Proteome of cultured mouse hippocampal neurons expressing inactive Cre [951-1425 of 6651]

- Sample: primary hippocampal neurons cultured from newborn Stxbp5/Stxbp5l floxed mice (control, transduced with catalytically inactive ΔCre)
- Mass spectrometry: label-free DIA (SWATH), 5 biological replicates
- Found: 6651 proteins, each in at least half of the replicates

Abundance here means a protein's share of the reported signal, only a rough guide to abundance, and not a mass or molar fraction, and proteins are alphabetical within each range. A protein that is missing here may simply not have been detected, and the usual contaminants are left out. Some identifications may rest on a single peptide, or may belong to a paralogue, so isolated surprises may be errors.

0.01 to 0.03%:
{"Gene": "Abcd3", "Protein id": "P55096"}
{"Gene": "Abce1", "Protein id": "P61222"}
{"Gene": "Abhd16a", "Protein id": "Q9Z1Q2"}
{"Gene": "Abi1", "Protein id": "Q8CBW3"}
{"Gene": "Abr", "Protein id": "Q5SSL4"}
{"Gene": "Acad9", "Protein id": "Q8JZN5"}
{"Gene": "Acadl", "Protein id": "P51174"}
{"Gene": "Acads", "Protein id": "Q07417"}
{"Gene": "Acox1", "Protein id": "Q9R0H0"}
{"Gene": "Acp2", "Protein id": "P24638"}
{"Gene": "Acsl3/Acsl4", "Protein id": "Q9CZW4"}
{"Gene": "Adap1", "Protein id": "E9PY16"}
{"Gene": "Adissp", "Protein id": "Q9D1K7"}
{"Gene": "Adss2", "Protein id": "P46664"}
{"Gene": "Agpat1", "Protein id": "O35083"}
{"Gene": "Agpat3", "Protein id": "Q9D517"}
{"Gene": "Ak2", "Protein id": "Q9WTP6"}
{"Gene": "Ak4", "Protein id": "Q9WUR9"}
{"Gene": "Alcam", "Protein id": "Q61490"}
{"Gene": "Aldh18a1", "Protein id": "Q9Z110"}
{"Gene": "Aldh1a1", "Protein id": "P24549"}
{"Gene": "Aldh4a1", "Protein id": "Q8CHT0"}
{"Gene": "Aldh5a1", "Protein id": "Q8BWF0"}
{"Gene": "Alg2", "Protein id": "Q9DBE8"}
{"Gene": "Anp32e", "Protein id": "P97822"}
{"Gene": "Anxa3", "Protein id": "O35639"}
{"Gene": "Anxa7", "Protein id": "Q07076"}
{"Gene": "Api5", "Protein id": "O35841"}
{"Gene": "Apmap", "Protein id": "Q9D7N9"}
{"Gene": "Apoo", "Protein id": "Q9DCZ4"}
{"Gene": "Arcn1", "Protein id": "Q5XJY5"}
{"Gene": "Arf6", "Protein id": "P62331"}
{"Gene": "Arl1", "Protein id": "P61211"}
{"Gene": "Armc10", "Protein id": "Q9D0L7"}
{"Gene": "Asah1", "Protein id": "Q9WV54"}
{"Gene": "Atad1", "Protein id": "Q9D5T0"}
{"Gene": "Atad3a", "Protein id": "Q925I1"}
{"Gene": "Atat1", "Protein id": "Q8K341"}
{"Gene": "Atic", "Protein id": "Q9CWJ9"}
{"Gene": "Atp2b2", "Protein id": "Q9R0K7"}
{"Gene": "Atp5me", "Protein id": "Q06185"}
{"Gene": "Atp5mg", "Protein id": "Q9CPQ8"}
{"Gene": "Atp6ap1", "Protein id": "Q9R1Q9"}
{"Gene": "Atp6v1f", "Protein id": "Q9D1K2"}
{"Gene": "Atp8a1", "Protein id": "P70704"}
{"Gene": "Atp9a", "Protein id": "O70228"}
{"Gene": "Bag6", "Protein id": "Q9Z1R2"}
{"Gene": "Baiap2", "Protein id": "Q8BKX1"}
{"Gene": "Bax", "Protein id": "Q07813"}
{"Gene": "Bcat1", "Protein id": "P24288"}
{"Gene": "Bicra", "Protein id": "F8VPZ9"}
{"Gene": "Bin1", "Protein id": "O08539"}
{"Gene": "Bzw1", "Protein id": "Q9CQC6"}
{"Gene": "Cacna2d1", "Protein id": "O08532"}
{"Gene": "Cadm1", "Protein id": "Q8R5M8"}
{"Gene": "Cadm2", "Protein id": "Q8BLQ9"}
{"Gene": "Cadm3", "Protein id": "Q99N28"}
{"Gene": "Camk1d/Camk1", "Protein id": "Q8BW96"}
{"Gene": "Camk2d", "Protein id": "Q6PHZ2"}
{"Gene": "Camk4", "Protein id": "P08414"}
{"Gene": "Cap2", "Protein id": "Q9CYT6"}
{"Gene": "Capn2", "Protein id": "O08529"}
{"Gene": "Capns1/Capns2", "Protein id": "O88456"}
{"Gene": "Caprin1", "Protein id": "Q60865"}
{"Gene": "Cars1", "Protein id": "Q9ER72"}
{"Gene": "Cask", "Protein id": "O70589"}
{"Gene": "Casp3", "Protein id": "P70677"}
{"Gene": "Cct6b", "Protein id": "Q61390"}
{"Gene": "Cd44", "Protein id": "P15379"}
{"Gene": "Cd9", "Protein id": "P40240"}
{"Gene": "Cdh2", "Protein id": "P15116"}
{"Gene": "Cep170", "Protein id": "Q6A065"}
{"Gene": "Cfl2", "Protein id": "P45591"}
{"Gene": "Chmp1a", "Protein id": "Q921W0"}
{"Gene": "Cisd1", "Protein id": "Q91WS0"}
{"Gene": "Ckap5", "Protein id": "A2AGT5"}
{"Gene": "Clasp1/Clasp2", "Protein id": "Q80TV8"}
{"Gene": "Clasp2", "Protein id": "Q8BRT1"}
{"Gene": "Clip2", "Protein id": "Q9Z0H8"}
{"Gene": "Cmas", "Protein id": "Q99KK2"}
{"Gene": "Cnpy2", "Protein id": "Q9QXT0"}
{"Gene": "Copg2/Copg1", "Protein id": "Q9QXK3"}
{"Gene": "Cops4", "Protein id": "O88544"}
{"Gene": "Cops6", "Protein id": "O88545"}
{"Gene": "Copz1", "Protein id": "P61924"}
{"Gene": "Cox5a", "Protein id": "P12787"}
{"Gene": "Cpd", "Protein id": "O89001"}
{"Gene": "Crkl", "Protein id": "P47941"}
{"Gene": "Cryz", "Protein id": "P47199"}
{"Gene": "Csde1", "Protein id": "Q91W50"}
{"Gene": "Csnk2a2", "Protein id": "O54833"}
{"Gene": "Csnk2b", "Protein id": "P67871"}
{"Gene": "Ctnna2", "Protein id": "Q61301"}
{"Gene": "Ctnnd2/Pkp4", "Protein id": "O35927"}
{"Gene": "Cul3", "Protein id": "Q9JLV5"}
{"Gene": "Cyfip1", "Protein id": "Q7TMB8"}
{"Gene": "Cyp51a1", "Protein id": "Q8K0C4"}
{"Gene": "Cyth3/Cyth2/Cyth4/…", "Protein id": "O08967"}
{"Gene": "Dag1", "Protein id": "Q62165"}
{"Gene": "Dbnl", "Protein id": "Q62418"}
{"Gene": "Dcakd", "Protein id": "Q8BHC4"}
{"Gene": "Dcc", "Protein id": "P70211"}
{"Gene": "Dctn4", "Protein id": "Q8CBY8"}
{"Gene": "Ddx1", "Protein id": "Q91VR5"}
{"Gene": "Des", "Protein id": "P31001"}
{"Gene": "Dgkg", "Protein id": "Q91WG7"}
{"Gene": "Dgkz", "Protein id": "Q80UP3"}
{"Gene": "Dhcr24", "Protein id": "Q8VCH6"}
{"Gene": "Diras2", "Protein id": "Q5PR73"}
{"Gene": "Dlg2", "Protein id": "Q91XM9"}
{"Gene": "Dlg4", "Protein id": "Q62108"}
{"Gene": "Dmac2l", "Protein id": "Q9CRA7"}
{"Gene": "Dnajb11", "Protein id": "Q99KV1"}
{"Gene": "Dnajc3", "Protein id": "Q91YW3"}
{"Gene": "Dnajc5", "Protein id": "P60904"}
{"Gene": "Dnm2/Dnm3", "Protein id": "P39054"}
{"Gene": "Dpm1", "Protein id": "O70152"}
{"Gene": "Dpp10/Dpp6", "Protein id": "Q6NXK7"}
{"Gene": "Drg2", "Protein id": "Q9QXB9"}
{"Gene": "Dtnb/Dtna", "Protein id": "O70585"}
{"Gene": "Dusp3", "Protein id": "Q9D7X3"}
{"Gene": "Dync1i1", "Protein id": "O88485"}
{"Gene": "Echdc1", "Protein id": "Q9D9V3"}
{"Gene": "Echs1", "Protein id": "Q8BH95"}
{"Gene": "Edil3", "Protein id": "O35474"}
{"Gene": "Eif2s2", "Protein id": "Q99L45"}
{"Gene": "Eif3a", "Protein id": "P23116"}
{"Gene": "Eif3b", "Protein id": "Q8JZQ9"}
{"Gene": "Eif3d", "Protein id": "O70194"}
{"Gene": "Eif3e", "Protein id": "P60229"}
{"Gene": "Eif3i", "Protein id": "Q9QZD9"}
{"Gene": "Eif3k", "Protein id": "Q9DBZ5"}
{"Gene": "Eif3l", "Protein id": "Q8QZY1"}
{"Gene": "Eif4b", "Protein id": "Q8BGD9"}
{"Gene": "Eif4e", "Protein id": "P63073"}
{"Gene": "Eif4g1", "Protein id": "Q6NZJ6"}
{"Gene": "Eif4g2", "Protein id": "Q62448"}
{"Gene": "Eif5", "Protein id": "P59325"}
{"Gene": "Eif5b", "Protein id": "Q05D44"}
{"Gene": "Elp1", "Protein id": "Q7TT37"}
{"Gene": "Emc1", "Protein id": "Q8C7X2"}
{"Gene": "Emc8", "Protein id": "O70378"}
{"Gene": "Enoph1", "Protein id": "Q8BGB7"}
{"Gene": "Epm2aip1", "Protein id": "Q8VEH5"}
{"Gene": "Erc1", "Protein id": "Q99MI1"}
{"Gene": "Eri3", "Protein id": "Q8C460"}
{"Gene": "Erp44", "Protein id": "Q9D1Q6"}
{"Gene": "Esd", "Protein id": "Q9R0P3"}
{"Gene": "Ewsr1", "Protein id": "Q61545"}
{"Gene": "Faf2", "Protein id": "Q3TDN2"}
{"Gene": "Fam120c", "Protein id": "Q8C3F2"}
{"Gene": "Fam171a2", "Protein id": "A2A699"}
{"Gene": "Farp1", "Protein id": "F8VPU2"}
{"Gene": "Farsa", "Protein id": "Q8C0C7"}
{"Gene": "Fbl", "Protein id": "P35550"}
{"Gene": "Fbll1", "Protein id": "Q80WS3"}
{"Gene": "Flii", "Protein id": "Q9JJ28"}
{"Gene": "Fsd1", "Protein id": "Q7TPM6"}
{"Gene": "Fubp3", "Protein id": "Q3TIX6"}
{"Gene": "Fxr1", "Protein id": "Q61584"}
{"Gene": "G3bp1", "Protein id": "P97855"}
{"Gene": "G3bp2", "Protein id": "P97379"}
{"Gene": "G6pd2/G6pdx", "Protein id": "P97324"}
{"Gene": "Gaa", "Protein id": "P70699"}
{"Gene": "Gabarapl2", "Protein id": "P60521"}
{"Gene": "Gap43", "Protein id": "P06837"}
{"Gene": "Gclm", "Protein id": "O09172"}
{"Gene": "Gda", "Protein id": "Q9R111"}
{"Gene": "Gdap1", "Protein id": "O88741"}
{"Gene": "Gfus", "Protein id": "P23591"}
{"Gene": "Glrx", "Protein id": "Q9QUH0"}
{"Gene": "Gmpr", "Protein id": "Q9DCZ1"}
{"Gene": "Gmps", "Protein id": "Q3THK7"}
{"Gene": "Gna13", "Protein id": "P27601"}
{"Gene": "Gnaz", "Protein id": "O70443"}
{"Gene": "Gnpda1", "Protein id": "O88958"}
{"Gene": "Gns", "Protein id": "Q8BFR4"}
{"Gene": "Gpc6", "Protein id": "Q9R087"}
{"Gene": "Gphn", "Protein id": "Q8BUV3"}
{"Gene": "Gprin1", "Protein id": "Q3UNH4"}
{"Gene": "Gpx1", "Protein id": "P11352"}
{"Gene": "Grb2", "Protein id": "Q60631"}
{"Gene": "Grhpr", "Protein id": "Q91Z53"}
{"Gene": "Gria2", "Protein id": "P23819"}
{"Gene": "Grk3/Grk2", "Protein id": "Q3UYH7"}
{"Gene": "Gsk3a/Gsk3b", "Protein id": "Q2NL51"}
{"Gene": "H2bc21/H2bc26/H2bu2", "Protein id": "Q64524"}
{"Gene": "Hacd3", "Protein id": "Q8K2C9"}
{"Gene": "Hdac1/Hdac2", "Protein id": "O09106"}
{"Gene": "Hdgf", "Protein id": "P51859"}
{"Gene": "Hdlbp", "Protein id": "Q8VDJ3"}
{"Gene": "Hexa", "Protein id": "P29416"}
{"Gene": "Hgs", "Protein id": "Q99LI8"}
{"Gene": "Hnrnpf", "Protein id": "Q9Z2X1"}
{"Gene": "Hnrnpul2", "Protein id": "Q00PI9"}
{"Gene": "Hras", "Protein id": "Q61411"}
{"Gene": "Hspa13", "Protein id": "Q8BM72"}
{"Gene": "Idh3g", "Protein id": "P70404"}
{"Gene": "Igsf8", "Protein id": "Q8R366"}
{"Gene": "Ilf3", "Protein id": "Q9Z1X4"}
{"Gene": "Ina", "Protein id": "P46660"}
{"Gene": "Iqsec3/Iqsec2/Iqsec1", "Protein id": "Q3TES0"}
{"Gene": "Irgq", "Protein id": "Q8VIM9"}
{"Gene": "Itm2c", "Protein id": "Q91VK4"}
{"Gene": "Kbtbd11", "Protein id": "Q8BNW9"}
{"Gene": "Khdrbs3", "Protein id": "Q9R226"}
{"Gene": "Kif13b", "Protein id": "A0A286YCV9"}
{"Gene": "Kif1a", "Protein id": "P33173"}
{"Gene": "Klc2", "Protein id": "O88448"}
{"Gene": "Kpna3", "Protein id": "O35344"}
{"Gene": "Kpna4/Kpna3", "Protein id": "O35343"}
{"Gene": "Lamb1", "Protein id": "P02469"}
{"Gene": "Lap3", "Protein id": "Q9CPY7"}
{"Gene": "Lars1", "Protein id": "Q8BMJ2"}
{"Gene": "Lgals1", "Protein id": "P16045"}
{"Gene": "Lgalsl", "Protein id": "Q8VED9"}
{"Gene": "Lgi1", "Protein id": "Q9JIA1"}
{"Gene": "Lingo1", "Protein id": "Q9D1T0"}
{"Gene": "Lman1", "Protein id": "Q9D0F3"}
{"Gene": "Lman2", "Protein id": "Q9DBH5"}
{"Gene": "Lmna", "Protein id": "P48678"}
{"Gene": "Lonp1", "Protein id": "Q8CGK3"}
{"Gene": "Lrp4", "Protein id": "Q8VI56"}
{"Gene": "Lrrc47", "Protein id": "Q505F5"}
{"Gene": "Lss", "Protein id": "Q8BLN5"}
{"Gene": "Lta4h", "Protein id": "P24527"}
{"Gene": "Ly6h", "Protein id": "Q9WUC3"}
{"Gene": "Lypla1", "Protein id": "P97823"}
{"Gene": "Lzic", "Protein id": "Q8K3C3"}
{"Gene": "M6pr", "Protein id": "P24668"}
{"Gene": "Mal2", "Protein id": "Q8BI08"}
{"Gene": "Map2k1/Map2k2", "Protein id": "P31938"}
{"Gene": "Mapk3", "Protein id": "Q63844"}
{"Gene": "Mapre2", "Protein id": "Q8R001"}
{"Gene": "Marcksl1", "Protein id": "P28667"}
{"Gene": "Mark3/Mark2/Mark4/…", "Protein id": "Q03141"}
{"Gene": "Mars1", "Protein id": "Q68FL6"}
{"Gene": "Mat2a", "Protein id": "Q3THS6"}
{"Gene": "Mat2b", "Protein id": "Q99LB6"}
{"Gene": "Matr3", "Protein id": "Q8K310"}
{"Gene": "Mcts2/Mcts1", "Protein id": "Q9CQ21"}
{"Gene": "Mesd", "Protein id": "Q9ERE7"}
{"Gene": "Mgst1", "Protein id": "Q91VS7"}
{"Gene": "Mlec", "Protein id": "Q6ZQI3"}
{"Gene": "Mpc2", "Protein id": "Q9D023"}
{"Gene": "Mpst", "Protein id": "Q99J99"}
{"Gene": "Mtch1", "Protein id": "Q791T5"}
{"Gene": "Mthfd1", "Protein id": "Q922D8"}
{"Gene": "Mtnd1", "Protein id": "P03888"}
{"Gene": "Mtpn", "Protein id": "P62774"}
{"Gene": "Mvk", "Protein id": "Q9R008"}
{"Gene": "Myadm", "Protein id": "O35682"}
{"Gene": "Mydgf", "Protein id": "Q9CPT4"}
{"Gene": "Myh14", "Protein id": "Q6URW6"}
{"Gene": "Myo18a", "Protein id": "Q9JMH9"}
{"Gene": "Nacad", "Protein id": "Q5SWP3"}
{"Gene": "Naga", "Protein id": "Q9QWR8"}
{"Gene": "Nans", "Protein id": "Q99J77"}
{"Gene": "Naxd", "Protein id": "Q9CZ42"}
{"Gene": "Ncam2", "Protein id": "O35136"}
{"Gene": "Ncln", "Protein id": "Q8VCM8"}
{"Gene": "Ndufa4", "Protein id": "Q62425"}
{"Gene": "Ndufa8", "Protein id": "Q9DCJ5"}
{"Gene": "Ndufa9", "Protein id": "Q9DC69"}
{"Gene": "Ndufb3", "Protein id": "Q9CQZ6"}
{"Gene": "Ndufc2", "Protein id": "Q9CQ54"}
{"Gene": "Ndufs4", "Protein id": "Q9CXZ1"}
{"Gene": "Ndufs7", "Protein id": "Q9DC70"}
{"Gene": "Ndufs8", "Protein id": "Q8K3J1"}
{"Gene": "Ndufv2", "Protein id": "Q9D6J6"}
{"Gene": "Nedd4/Nedd4l", "Protein id": "P46935"}
{"Gene": "Nefm/Ina", "Protein id": "P08553"}
{"Gene": "Neo1", "Protein id": "P97798"}
{"Gene": "Nexn", "Protein id": "Q7TPW1"}
{"Gene": "Nfasc", "Protein id": "Q810U3"}
{"Gene": "Nfic/Nfix/Nfib/…", "Protein id": "P70255"}
{"Gene": "Nipsnap2", "Protein id": "O55126"}
{"Gene": "Nlgn3", "Protein id": "Q8BYM5"}
{"Gene": "Nmt2", "Protein id": "O70311"}
{"Gene": "Nomo1", "Protein id": "Q6GQT9"}
{"Gene": "Nova2/Nova1", "Protein id": "A0A1W2P872"}
{"Gene": "Nptx1", "Protein id": "Q62443"}
{"Gene": "Nptxr", "Protein id": "Q99J85"}
{"Gene": "Nrcam", "Protein id": "Q810U4"}
{"Gene": "Nrdc", "Protein id": "Q8BHG1"}
{"Gene": "Nrp1", "Protein id": "P97333"}
{"Gene": "Nrxn1", "Protein id": "Q9CS84"}
{"Gene": "Nrxn3/Nrxn1", "Protein id": "Q6P9K9"}
{"Gene": "Nsfl1c", "Protein id": "Q9CZ44"}
{"Gene": "Nucb1", "Protein id": "Q02819"}
{"Gene": "Numbl", "Protein id": "O08919"}
{"Gene": "Opa1", "Protein id": "P58281"}
{"Gene": "Osbpl1a", "Protein id": "Q91XL9"}
{"Gene": "Pacs1", "Protein id": "Q8K212"}
{"Gene": "Paics", "Protein id": "Q9DCL9"}
{"Gene": "Pak2", "Protein id": "Q8CIN4"}
{"Gene": "Pcbp3", "Protein id": "P57722"}
{"Gene": "Pcca", "Protein id": "Q91ZA3"}
{"Gene": "Pccb", "Protein id": "Q99MN9"}
{"Gene": "Pcmt1", "Protein id": "P23506"}
{"Gene": "Pcnp", "Protein id": "Q6P8I4"}
{"Gene": "Pcyox1l", "Protein id": "Q8C7K6"}
{"Gene": "Pcyt1a/Pcyt1b", "Protein id": "P49586"}
{"Gene": "Pdcd10", "Protein id": "Q8VE70"}
{"Gene": "Pdcd6ip", "Protein id": "Q9WU78"}
{"Gene": "Pdhx", "Protein id": "Q8BKZ9"}
{"Gene": "Pdxk", "Protein id": "Q8K183"}
{"Gene": "Pepd", "Protein id": "Q11136"}
{"Gene": "Pgam5", "Protein id": "Q8BX10"}
{"Gene": "Pgp", "Protein id": "Q8CHP8"}
{"Gene": "Pgrmc2", "Protein id": "Q80UU9"}
{"Gene": "Pip4k2a/Pip4k2b", "Protein id": "O70172"}
{"Gene": "Pip5k1c/Pip5k1a", "Protein id": "O70161"}
{"Gene": "Pla2g7", "Protein id": "Q60963"}
{"Gene": "Plaa", "Protein id": "P27612"}
{"Gene": "Plgrkt", "Protein id": "Q9D3P8"}
{"Gene": "Plpbp", "Protein id": "Q9Z2Y8"}
{"Gene": "Plxna1/Plxna2/Plxna3/…", "Protein id": "P70206"}
{"Gene": "Plxna2/Plxna4", "Protein id": "P70207"}
{"Gene": "Plxna4", "Protein id": "Q80UG2"}
{"Gene": "Plxnb2", "Protein id": "B2RXS4"}
{"Gene": "Pmpcb", "Protein id": "Q9CXT8"}
{"Gene": "Pon2", "Protein id": "Q62086"}
{"Gene": "Ppfia2", "Protein id": "Q8BSS9"}
{"Gene": "Ppp1cb/Ppp1cc", "Protein id": "P62141"}
{"Gene": "Ppp1cc", "Protein id": "P63087"}
{"Gene": "Ppp1r9b", "Protein id": "Q6R891"}
{"Gene": "Ppp2r5d", "Protein id": "Q7TNL5"}
{"Gene": "Ppp2r5e", "Protein id": "Q61151"}
{"Gene": "Preb", "Protein id": "Q9WUQ2"}
{"Gene": "Prkar2b", "Protein id": "P31324"}
{"Gene": "Prkce", "Protein id": "P16054"}
{"Gene": "Prmt5", "Protein id": "Q8CIG8"}
{"Gene": "Prpf19", "Protein id": "Q99KP6"}
{"Gene": "Prps2/Prps1", "Protein id": "Q9CS42"}
{"Gene": "Prpsap2/Prpsap1", "Protein id": "Q8R574"}
{"Gene": "Prrt2", "Protein id": "E9PUL5"}
{"Gene": "Psmb10", "Protein id": "O35955"}
{"Gene": "Psmb3", "Protein id": "Q9R1P1"}
{"Gene": "Psmd12", "Protein id": "Q9D8W5"}
{"Gene": "Psmd9", "Protein id": "Q9CR00"}
{"Gene": "Psme2", "Protein id": "P97372"}
{"Gene": "Ptbp1", "Protein id": "P17225"}
{"Gene": "Ptbp2", "Protein id": "Q91Z31"}
{"Gene": "Ptpn11", "Protein id": "P35235"}
{"Gene": "Qars1", "Protein id": "Q8BML9"}
{"Gene": "Qki", "Protein id": "Q9QYS9"}
{"Gene": "Rab31", "Protein id": "Q921E2"}
{"Gene": "Rab4b", "Protein id": "Q91ZR1"}
{"Gene": "Ranbp6/Ipo5", "Protein id": "Q8BIV3"}
{"Gene": "Rars1", "Protein id": "Q9D0I9"}
{"Gene": "Rcn1", "Protein id": "Q05186"}
{"Gene": "Rcn2", "Protein id": "Q8BP92"}
{"Gene": "Rdh11", "Protein id": "Q9QYF1"}
{"Gene": "Rdx", "Protein id": "P26043"}
{"Gene": "Rgs7/Rgs6", "Protein id": "O54829"}
{"Gene": "Rnf14", "Protein id": "Q9JI90"}
{"Gene": "Rnmt", "Protein id": "Q9D0L8"}
{"Gene": "Rogdi", "Protein id": "Q3TDK6"}
{"Gene": "Rpl11", "Protein id": "Q9CXW4"}
{"Gene": "Rpl28", "Protein id": "P41105"}
{"Gene": "Rpl30", "Protein id": "P62889"}
{"Gene": "Rragb/Rraga", "Protein id": "Q6NTA4"}
{"Gene": "Rragc", "Protein id": "Q99K70"}
{"Gene": "Rrbp1", "Protein id": "Q99PL5"}
{"Gene": "Rsu1", "Protein id": "Q01730"}
{"Gene": "Rtcb", "Protein id": "Q99LF4"}
{"Gene": "Sacm1l", "Protein id": "Q9EP69"}
{"Gene": "Samm50", "Protein id": "Q8BGH2"}
{"Gene": "Sarnp", "Protein id": "Q9D1J3"}
{"Gene": "Sbds", "Protein id": "P70122"}
{"Gene": "Scarb2", "Protein id": "O35114"}
{"Gene": "Sccpdh", "Protein id": "Q8R127"}
{"Gene": "Scpep1", "Protein id": "Q920A5"}
{"Gene": "Sdcbp", "Protein id": "O08992"}
{"Gene": "Sec11a", "Protein id": "Q9R0P6"}
{"Gene": "Sec22b", "Protein id": "O08547"}
{"Gene": "Sec23ip", "Protein id": "Q6NZC7"}
{"Gene": "Sec24b", "Protein id": "Q80ZX0"}
{"Gene": "Sec31a", "Protein id": "Q3UPL0"}
{"Gene": "Sf3b3", "Protein id": "Q921M3"}
{"Gene": "Sh3glb1", "Protein id": "Q9JK48"}
{"Gene": "Sh3glb2", "Protein id": "Q8R3V5"}
{"Gene": "Sirpa", "Protein id": "P97797"}
{"Gene": "Sirt2", "Protein id": "Q8VDQ8"}
{"Gene": "Slc16a1", "Protein id": "P53986"}
{"Gene": "Slc25a20", "Protein id": "Q9Z2Z6"}
{"Gene": "Slc27a1", "Protein id": "Q60714"}
{"Gene": "Slc2a3", "Protein id": "P32037"}
{"Gene": "Slc32a1", "Protein id": "O35633"}
{"Gene": "Slc38a3", "Protein id": "Q9DCP2"}
{"Gene": "Slc7a5", "Protein id": "Q9Z127"}
{"Gene": "Smap2", "Protein id": "Q7TN29"}
{"Gene": "Sms", "Protein id": "P97355"}
{"Gene": "Snap47", "Protein id": "Q8R570"}
{"Gene": "Snrnp70", "Protein id": "Q62376"}
{"Gene": "Snrpa", "Protein id": "Q62189"}
{"Gene": "Snx12", "Protein id": "O70493"}
{"Gene": "Snx27", "Protein id": "Q3UHD6"}
{"Gene": "Snx6", "Protein id": "Q6P8X1"}
{"Gene": "Sorbs1", "Protein id": "Q62417"}
{"Gene": "Sparc", "Protein id": "P07214"}
{"Gene": "Srcin1", "Protein id": "Q9QWI6"}
{"Gene": "Srgap2", "Protein id": "Q91Z67"}
{"Gene": "Srgap3", "Protein id": "Q812A2"}
{"Gene": "Ssb", "Protein id": "P32067"}
{"Gene": "Stox2", "Protein id": "Q499E5"}
{"Gene": "Stt3a", "Protein id": "P46978"}
{"Gene": "Stub1", "Protein id": "Q9WUD1"}
{"Gene": "Sugt1", "Protein id": "Q9CX34"}
{"Gene": "Sumo2/Sumo3", "Protein id": "P61957"}
{"Gene": "Syngap1", "Protein id": "F6SEU4"}
{"Gene": "Tagln2", "Protein id": "Q9WVA4"}
{"Gene": "Tagln3", "Protein id": "Q9R1Q8"}
{"Gene": "Tbcb", "Protein id": "Q9D1E6"}
{"Gene": "Tfrc", "Protein id": "Q62351"}
{"Gene": "Tia1/Tial1", "Protein id": "P52912"}
{"Gene": "Tiprl", "Protein id": "Q8BH58"}
{"Gene": "Tktl1", "Protein id": "Q99MX0"}
{"Gene": "Tm9sf3", "Protein id": "Q9ET30"}
{"Gene": "Tm9sf4", "Protein id": "Q8BH24"}
{"Gene": "Tmed10", "Protein id": "Q9D1D4"}
{"Gene": "Tmem11", "Protein id": "Q8BK08"}
{"Gene": "Tmem33", "Protein id": "Q9CR67"}
{"Gene": "Tmem43", "Protein id": "Q9DBS1"}
{"Gene": "Tmpo", "Protein id": "Q61033"}
{"Gene": "Tnik/Map4k4/Mink1", "Protein id": "P83510"}
{"Gene": "Tnpo1/Tnpo2", "Protein id": "Q8BFY9"}
{"Gene": "Tom1l2", "Protein id": "Q5SRX1"}
{"Gene": "Top2b", "Protein id": "Q64511"}
{"Gene": "Tp53bp1", "Protein id": "P70399"}
{"Gene": "Tpd52", "Protein id": "Q62393"}
{"Gene": "Tpd52l2", "Protein id": "Q9CYZ2"}
{"Gene": "Tpm3-rs7", "Protein id": "D3Z2H9"}
{"Gene": "Tpm4", "Protein id": "Q6IRU2"}
{"Gene": "Tpp1", "Protein id": "O89023"}
{"Gene": "Tpp2", "Protein id": "Q64514"}
{"Gene": "Trap1", "Protein id": "Q9CQN1"}
{"Gene": "Trim2", "Protein id": "Q9ESN6"}
{"Gene": "Trim28", "Protein id": "Q62318"}
{"Gene": "Trim3", "Protein id": "Q9R1R2"}
{"Gene": "Trim9", "Protein id": "Q8C7M3"}
{"Gene": "Tsg101", "Protein id": "Q61187"}
{"Gene": "Tsn", "Protein id": "Q62348"}
{"Gene": "Tst", "Protein id": "P52196"}
{"Gene": "Ttll12", "Protein id": "Q3UDE2"}
{"Gene": "Txndc12", "Protein id": "Q9CQU0"}
{"Gene": "Txndc5", "Protein id": "Q91W90"}
{"Gene": "Txnl1", "Protein id": "Q8CDN6"}
{"Gene": "Uba2", "Protein id": "Q9Z1F9"}
{"Gene": "Uba5", "Protein id": "Q8VE47"}
{"Gene": "Ube2l3", "Protein id": "P68037"}
{"Gene": "Ubqln2", "Protein id": "Q9QZM0"}
{"Gene": "Ufc1", "Protein id": "Q9CR09"}
{"Gene": "Uggt1", "Protein id": "Q6P5E4"}
{"Gene": "Upf1", "Protein id": "Q9EPU0"}
{"Gene": "Uqcrb", "Protein id": "Q9D855"}
{"Gene": "Uqcrfs1", "Protein id": "Q9CR68"}
{"Gene": "Vamp2", "Protein id": "P63044"}
{"Gene": "Vamp3/Vamp2", "Protein id": "P63024"}
{"Gene": "Vars1", "Protein id": "Q9Z1Q9"}
{"Gene": "Vmn2r86", "Protein id": "G5E8Y4"}
{"Gene": "Vps25", "Protein id": "Q9CQ80"}
{"Gene": "Vps29", "Protein id": "Q9QZ88"}
{"Gene": "Vps4b/Fignl1/Vps4a", "Protein id": "P46467"}
{"Gene": "Vta1", "Protein id": "Q9CR26"}
{"Gene": "Vwa5a", "Protein id": "Q99KC8"}
{"Gene": "Wbp2", "Protein id": "P97765"}
{"Gene": "Wdr13", "Protein id": "Q91V09"}
{"Gene": "Wdr37", "Protein id": "Q8CBE3"}
{"Gene": "Wdr47", "Protein id": "Q8CGF6"}
{"Gene": "Wdr7", "Protein id": "Q920I9"}
{"Gene": "Wdr77", "Protein id": "Q99J09"}
{"Gene": "Xpnpep1", "Protein id": "Q6P1B1"}
{"Gene": "Xpo1", "Protein id": "Q6P5F9"}